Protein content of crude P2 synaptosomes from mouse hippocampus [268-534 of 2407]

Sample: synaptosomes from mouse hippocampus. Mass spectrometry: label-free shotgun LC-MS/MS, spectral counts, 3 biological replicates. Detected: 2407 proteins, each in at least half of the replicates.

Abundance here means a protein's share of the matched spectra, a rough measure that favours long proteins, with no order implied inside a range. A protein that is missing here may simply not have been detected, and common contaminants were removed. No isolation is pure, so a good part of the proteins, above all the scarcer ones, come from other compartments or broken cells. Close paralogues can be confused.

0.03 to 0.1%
- Aak1
- Abhd12
- Acaa2
- Acad9
- Acadl
- Acadvl
- Acot2
- Acot9
- Acsl6
- Actn2
- Actn4
- Actr1b
- Afg3l2
- Ak1
- Ak2
- Ak4
- Akap5
- Aldh1b1
- Aldh2
- Aldh6a1
- Anxa5
- Ap1b1
- Ap2m1
- Armc1
- Armc10
- Arpc2
- Arpc3
- Arpc4
- Atad1
- Atp1b2
- Atp5me
- Atp5mg
- Atp6v0c
- Atp6v1f
- Atp6v1g2
- Auh
- Baiap2
- Bcap31
- C1qbp
- Cacna2d1
- Cadm2
- Calb2
- Cap1
- Capza2
- Capzb
- Caskin1
- Cbr1
- Cct4
- Cct5
- Cct7
- Cd81
- Chchd3
- Cisd1
- Ckap5
- Clasp2
- Clpp
- Clybl
- Comtd1
- Cops4
- Coq9
- Cox5b
- Cox6b1
- Cox7a2
- Cpe
- Cplx1
- Csnk2a1
- Ctbp1
- Ctnnd2
- Cyb5b
- Cyb5r3
- Cyp46a1
- Cyrib
- Dctn1
- Dctn2
- Ddah1
- Dlg2
- Dnajc5
- Dpp6
- Dpysl5
- Dstn
- Dync1li1
- Dynll2
- Eci1
- Eef1a1
- Efhd2
- Ehd3
- Epn1
- Eps15l1
- Erc2
- Erp29
- Etfa
- Etfdh
- Ezr
- Fam162a
- Fech
- Fkbp8
- Flot1
- Ganab
- Gatd3
- Gda
- Gdap1l1
- Gk
- Gna11
- Gna13
- Gnaz
- Got1
- Gpc1
- Gpd1l
- Grpel1
- Gstm5
- Gstp1
- Hadh
- Hibadh
- Hibch
- Hmgcl
- Homer1
- Hsd17b10
- Hspa12a
- Hspa4
- Hspa4l
- Hspe1
- Hyou1
- Iars2
- Icam5
- Ina
- Ipo5
- Isoc2a
- Kcnab2
- Kif2a
- Kif5c
- Ktn1
- L1cam
- Lancl2
- Lap3
- Lcp1
- Lrpap1
- Lrrc59
- Lsamp
- Map2
- Mapre1
- Marcks
- Mbp
- Me2
- Mecr
- Mff
- Mfn2
- Mgst3
- Micu3
- Mpc2
- Mrpl12
- Mrps27
- Mrrf
- Mtcl3
- Mtdh
- Mtfp1
- Mthfd1l
- Mtnd4
- Mtx1
- Mtx2
- Napg
- Ncs1
- Ndrg2
- Ndufa12
- Ndufa6
- Ndufa7
- Ndufa8
- Ndufab1
- Ndufb4
- Ndufb5
- Ndufb6
- Ndufc2
- Ndufs5
- Ndufs6
- Nefm
- Nfasc
- Nln
- Nme1
- Npepps
- Nptn
- Ociad2
- Otub1
- Oxr1
- Pals2
- Pccb
- Pck2
- Pdcd6ip
- Pde2a
- Pdia4
- Pdk2
- Pebp1
- Pfkm
- Pfn1
- Pgrmc1
- Phgdh
- Plcb1
- Por
- Ppa2
- Ppia
- Ppp1r9b
- Ppp2cb
- Ppp2r5e
- Ppp3cb
- Prdx3
- Psap
- Psmd11
- Psmd12
- Psmd6
- Ptcd3
- Ptges2
- Pycr2
- Rab11b
- Rab1a
- Rab1b
- Rab2a
- Rab5c
- Rab6b
- Rab7a
- Rala
- Rgs7
- Rhoa
- Rplp0
- Rpn1
- Rrbp1
- Rtn3
- Rufy3
- Samm50
- Scamp1
- Sec22b
- Septin11
- Septin2
- Septin3
- Sfxn5
- Skp1
- Slc25a23
- Slc3a2
- Snca
- Snd1
- Sod2
- Sparcl1
- Srcin1
- St13
- Stoml2
- Stx12
- Suclg1
- Suclg2
- Synpo
- Syp
- Tagln3
- Tcp1
- Tfam
- Thy1
- Timm10
- Timm9
- Tkt
- Tln1
- Tnr
- Tom1l2
- Tomm22
- Tpm1
- Trap1
- Tst
- Ttc19
- Tubb3
- Tubb4a
- Tubb5
- Vapa
- Vdac3